# Glycosylsalicylic acid

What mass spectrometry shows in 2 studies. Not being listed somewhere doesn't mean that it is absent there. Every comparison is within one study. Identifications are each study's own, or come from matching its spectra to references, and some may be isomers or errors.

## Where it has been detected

seed (Lens culinaris) | 1 study
seed (Vigna unguiculata) | 1 study

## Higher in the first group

seeds of cowpea (Vigna unguiculata) | germinated 24 h (30 °C, 6 h light, 110% water) vs soaked 5 h | 1.8-fold (n=3)